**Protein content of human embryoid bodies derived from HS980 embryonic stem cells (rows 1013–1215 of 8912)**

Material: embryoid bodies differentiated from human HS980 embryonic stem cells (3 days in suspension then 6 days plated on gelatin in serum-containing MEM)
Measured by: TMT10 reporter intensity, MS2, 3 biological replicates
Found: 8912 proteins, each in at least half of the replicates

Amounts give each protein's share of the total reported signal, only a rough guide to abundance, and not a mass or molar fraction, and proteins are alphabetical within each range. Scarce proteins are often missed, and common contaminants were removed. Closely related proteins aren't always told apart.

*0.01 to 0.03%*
ABCF3, ATP-binding cassette sub-family F member 3
ACO1, Cytoplasmic aconitate hydratase
ACTR1A, Alpha-centractin
AGO2, Protein argonaute-2
ANXA7, Annexin A7
AP2B1, AP-2 complex subunit beta
APP, Amyloid-beta precursor protein
ARHGAP35, Rho GTPase-activating protein 35
ARPC5, Actin-related protein 2/3 complex subunit 5
ATP13A1, Endoplasmic reticulum transmembrane helix translocase
ATP1B3, Sodium/potassium-transporting ATPase subunit beta-3
BCAM, Basal cell adhesion molecule
BLMH, Bleomycin hydrolase
BUB3, Mitotic checkpoint protein BUB3
CAB39, Calcium-binding protein 39
CAPG, Macrophage-capping protein
CAPNS1, Calpain small subunit 1
CCDC124, Coiled-coil domain-containing protein 124
CCDC47, PAT complex subunit CCDC47
CDC42, Cell division control protein 42 homolog
CDC73, Parafibromin
CDK1, Cyclin-dependent kinase 1
CEBPZ, CCAAT/enhancer-binding protein zeta
CELF1, CUGBP Elav-like family member 1
CEP170, Centrosomal protein of 170 kDa
CERT1, Ceramide transfer protein
CHCHD3, MICOS complex subunit MIC19
CHD1, Chromodomain-helicase-DNA-binding protein 1
CHMP4B, Charged multivesicular body protein 4b
CIT, Citron Rho-interacting kinase
CKB, Creatine kinase B-type
CLASP2, CLIP-associating protein 1
CLTA, Clathrin light chain A
CLUH, Clustered mitochondria protein homolog
CNN1, Calponin-1
CNP, 2',3'-cyclic-nucleotide 3'-phosphodiesterase
COPS3, COP9 signalosome complex subunit 3
COPS4, COP9 signalosome complex subunit 4
COX4I1, Cytochrome c oxidase subunit 4 isoform 1, mitochondrial
CPT2, Carnitine O-palmitoyltransferase 2, mitochondrial
CS, Citrate synthase, mitochondrial
CSPG4, Chondroitin sulfate proteoglycan 4
CTPS2, CTP synthase 2
CTR9, RNA polymerase-associated protein CTR9 homolog
DAB2, Disabled homolog 2
DBNL, Drebrin-like protein
DCTN2, Dynactin subunit 2
DHX30, ATP-dependent RNA helicase DHX30
DHX38, Pre-mRNA-splicing factor ATP-dependent RNA helicase PRP16
DIP2B, Disco-interacting protein 2 homolog B
DNAJA1, DnaJ homolog subfamily A member 1
DNAJA2, DnaJ homolog subfamily A member 2
DNAJB1, DnaJ homolog subfamily B member 1
DNTTIP2, Deoxynucleotidyltransferase terminal-interacting protein 2
EGFR, Epidermal growth factor receptor
EHD1, EH domain-containing protein 1
EIF3D, Eukaryotic translation initiation factor 3 subunit D
EIF3G, Eukaryotic translation initiation factor 3 subunit G
EIF3M, Eukaryotic translation initiation factor 3 subunit M
ENPEP, Glutamyl aminopeptidase
EPCAM, Epithelial cell adhesion molecule
ERP44, Endoplasmic reticulum resident protein 44
ESYT2, Extended synaptotagmin-2
ETFB, Electron transfer flavoprotein subunit beta
EXOC2, Exocyst complex component 2
EXOC5, Exocyst complex component 5
EXOC8, Exocyst complex component 8
FANCI, Fanconi anemia group I protein
FARP1, FERM, ARHGEF and pleckstrin domain-containing protein 1
FBL, rRNA 2'-O-methyltransferase fibrillarin
FDFT1, Squalene synthase
FTSJ3, pre-rRNA 2'-O-ribose RNA methyltransferase FTSJ3
GAK, Cyclin-G-associated kinase
GDI1, Rab GDP dissociation inhibitor alpha
GEMIN5, Gem-associated protein 5
GFM1, Elongation factor G, mitochondrial
GGH, Gamma-glutamyl hydrolase
GNPDA1, Glucosamine-6-phosphate deaminase 1
GPD2, Glycerol-3-phosphate dehydrogenase, mitochondrial
GSR, Glutathione reductase, mitochondrial
GTF3C4, General transcription factor 3C polypeptide 4
HERC4, Probable E3 ubiquitin-protein ligase HERC4
HEXIM1, Protein HEXIM1
HMGN1, Non-histone chromosomal protein HMG-14
HNRNPH2, Heterogeneous nuclear ribonucleoprotein H2
IK, Protein Red
ILK, Scaffold protein ILK
INPP5F, Phosphatidylinositide phosphatase SAC2
IPO7, Importin-7
ITGA6, Integrin alpha-6
ITSN1, Intersectin-1
KIF11, Kinesin-like protein KIF11
KPNA6, Importin subunit alpha-7
LETM1, Mitochondrial proton/calcium exchanger protein
LGALS1, Galectin-1
LUC7L2, Putative RNA-binding protein Luc7-like 2
MAP2K1, Dual specificity mitogen-activated protein kinase kinase 1
MAPKAPK2, MAP kinase-activated protein kinase 2
MDC1, Mediator of DNA damage checkpoint protein 1
MESD, LRP chaperone MESD
METAP2, Methionine aminopeptidase 2
MON2, Protein MON2 homolog
MPDZ, Multiple PDZ domain protein
MTHFD1L, Monofunctional C1-tetrahydrofolate synthase, mitochondrial
MTR, Methionine synthase
MYEF2, Myelin expression factor 2
NAPA, Alpha-soluble NSF attachment protein
NSDHL, Sterol-4-alpha-carboxylate 3-dehydrogenase, decarboxylating
NUCB2, Nucleobindin-2
NUDCD1, NudC domain-containing protein 1
NUFIP2, FMR1-interacting protein NUFIP2
NUP210, Nuclear pore membrane glycoprotein 210
OAT, Ornithine aminotransferase, mitochondrial
OBSL1, Obscurin-like protein 1
OPTN, Optineurin
OSBPL9, Oxysterol-binding protein-related protein 9
PAIP1, Polyadenylate-binding protein-interacting protein 1
PFDN2, Prefoldin subunit 2
PHB1, Prohibitin 1
PHF3, PHD finger protein 3
PHF5A, PHD finger-like domain-containing protein 5A
PITPNA, Phosphatidylinositol transfer protein alpha isoform
PLRG1, Pleiotropic regulator 1
PODXL, Podocalyxin
POLD1, DNA polymerase delta catalytic subunit
POR, NADPH--cytochrome P450 reductase
PPP1CB, Serine/threonine-protein phosphatase PP1-beta catalytic subunit
PPP2R5D, Serine/threonine-protein phosphatase 2A 56 kDa regulatory subunit delta isoform
PPP5C, Serine/threonine-protein phosphatase 5
PRPF3, U4/U6 small nuclear ribonucleoprotein Prp3
PRPF31, U4/U6 small nuclear ribonucleoprotein Prp31
PRRC2B, Protein PRRC2B
PRTG, Protogenin
PSME1, Proteasome activator complex subunit 1
PSTPIP2, Proline-serine-threonine phosphatase-interacting protein 2
PTGES3, Prostaglandin E synthase 3
PTK2, Focal adhesion kinase 1
RAB11FIP1, Rab11 family-interacting protein 1
RAB14, Ras-related protein Rab-14
RABEP1, Rab GTPase-binding effector protein 1
RAD23B, UV excision repair protein RAD23 homolog B
RBM26, RNA-binding protein 26
RBM39, RNA-binding protein 39
RBM4, RNA-binding protein 4
RCN1, Reticulocalbin-1
RCOR1, REST corepressor 1
REPS1, RalBP1-associated Eps domain-containing protein 1
RNF40, E3 ubiquitin-protein ligase BRE1B
RPAP3, RNA polymerase II-associated protein 3
RPL10, Large ribosomal subunit protein uL16
RPL13, Large ribosomal subunit protein eL13
RPL13A, Large ribosomal subunit protein uL13
RPL18, Large ribosomal subunit protein eL18
RPL30, Large ribosomal subunit protein eL30
RPS12, Small ribosomal subunit protein eS12
RPS20, Small ribosomal subunit protein uS10
RPS24, Small ribosomal subunit protein eS24
RPS7, Small ribosomal subunit protein eS7
RSF1, Remodeling and spacing factor 1
RTN4, Reticulon-4
RUFY1, RUN and FYVE domain-containing protein 1
SART1, U4/U6.U5 tri-snRNP-associated protein 1
SCPEP1, Retinoid-inducible serine carboxypeptidase
SDHA, Succinate dehydrogenase [ubiquinone] flavoprotein subunit, mitochondrial
SEC13, Protein SEC13 homolog
SEC63, Translocation protein SEC63 homolog
SF3A3, Splicing factor 3A subunit 3
SH3GL1, Endophilin-A2
SIN3A, Paired amphipathic helix protein Sin3a
SNX12, Sorting nexin-12
SRPRA, Signal recognition particle receptor subunit alpha
STAG2, Cohesin subunit SA-2
STK26, Serine/threonine-protein kinase 26
STT3B, Dolichyl-diphosphooligosaccharide--protein glycosyltransferase subunit STT3B
STXBP3, Syntaxin-binding protein 3
SUB1, Activated RNA polymerase II transcriptional coactivator p15
SUCLA2, Succinate--CoA ligase [ADP-forming] subunit beta, mitochondrial
SUGP2, SURP and G-patch domain-containing protein 2
TCEA1, Transcription elongation factor A protein 1
THOC5, THO complex subunit 5
TKFC, Triokinase/FMN cyclase
TM9SF3, Transmembrane 9 superfamily member 3
TNS3, Tensin-3
TPX2, Targeting protein for Xklp2
TRIM33, E3 ubiquitin-protein ligase TRIM33
TSNAX, Translin-associated protein X
TTLL12, Tubulin--tyrosine ligase-like protein 12
TWF2, Twinfilin-2
TXNL1, Thioredoxin-like protein 1
TXNRD1, Thioredoxin reductase 1, cytoplasmic
U2SURP, U2 snRNP-associated SURP motif-containing protein
USP15, Ubiquitin carboxyl-terminal hydrolase 15
VASP, Vasodilator-stimulated phosphoprotein
WASHC5, WASH complex subunit 5
WBP11, WW domain-binding protein 11
WDR44, WD repeat-containing protein 44
XPNPEP1, Xaa-Pro aminopeptidase 1
ZC3H14, Zinc finger CCCH domain-containing protein 14
ZC3H15, Zinc finger CCCH domain-containing protein 15
ZC3HAV1, Zinc finger CCCH-type antiviral protein 1
ZMYM3, Zinc finger MYM-type protein 3
ZMYND8, Zinc finger MYND-type containing 8
ZNF462, Zinc finger protein 462